== Large ribosomal subunit protein uL1c (OsJ_21625) in Oryza sativa [B9FTN9] ==

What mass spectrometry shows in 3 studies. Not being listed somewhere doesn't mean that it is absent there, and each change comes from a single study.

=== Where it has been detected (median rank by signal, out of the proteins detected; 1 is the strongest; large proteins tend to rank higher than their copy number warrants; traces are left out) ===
  cultured cells — rank 540 of 1900 (1 study)
  leaf — rank 3400 of 7700 (2 studies, 2500 to 4300)

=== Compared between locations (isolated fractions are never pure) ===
  seed vs leaf [Oryza sativa]: 3.9x lower (n=3)